# ctnnbl1 – Beta-catenin-like protein 1, Danio rerio

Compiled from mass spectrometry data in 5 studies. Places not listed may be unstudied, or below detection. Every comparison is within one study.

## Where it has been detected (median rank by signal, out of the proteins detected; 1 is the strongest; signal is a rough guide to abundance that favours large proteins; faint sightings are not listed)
  PAC2 cells | no. 1600 of 6400 (1 study)
  liver | no. 2100 of 5200 (1 study)
  embryo | no. 2300 of 3800 (1 study)
  atrium | no. 3500 of 5300 (1 study)
  larval trunk | no. 3700 of 5700 (1 study)